Title: PCNP – PEST proteolytic signal-containing nuclear protein in Macaca mulatta [F6R4G2]

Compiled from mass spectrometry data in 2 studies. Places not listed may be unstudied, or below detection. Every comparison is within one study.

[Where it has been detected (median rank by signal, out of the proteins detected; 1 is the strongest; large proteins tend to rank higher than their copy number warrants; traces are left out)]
  thymus: no. 1000 of 6800 (1 study)
  spleen: no. 1400 of 6400 (1 study)
  fallopian tube: no. 1400 of 6400 (1 study)
  ileocecum: no. 1300 of 5300 (1 study)
  uterus: no. 1200 of 4800 (1 study)
  pituitary gland: no. 1600 of 7200 (1 study)
  aortic arch: no. 1700 of 4800 (1 study)
  duodenum: no. 2100 of 5900 (1 study)
  pancreas: no. 2100 of 5300 (1 study)
  lung: no. 2300 of 6200 (1 study)
  liver: no. 2100 of 4900 (1 study)
  stomach: no. 2600 of 6600 (1 study)
  adrenal gland: no. 2700 of 7100 (1 study)
  frontal pole: no. 2500 of 6000 (1 study)
  supramarginal gyrus: no. 2700 of 6200 (1 study)
  hippocampus: no. 2600 of 5800 (1 study)
  femoral artery: no. 2000 of 3500 (1 study)
  carotid artery: no. 2300 of 4500 (1 study)
  femoral vein: no. 2100 of 3300 (1 study)
  kidney: no. 2800 of 5900 (1 study)
  superior temporal gyrus: no. 3100 of 6000 (1 study)
  skin of back: no. 3200 of 5300 (1 study)

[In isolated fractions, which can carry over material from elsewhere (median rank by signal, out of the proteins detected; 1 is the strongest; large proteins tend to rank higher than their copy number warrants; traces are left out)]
  prefrontal cortex, heat-stable fraction: no. 230 of 1200 (1 study)

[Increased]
  elderly (23-27 years) vs juvenile (3 years) [ovary of female rhesus macaques]: 3.1x (n=4)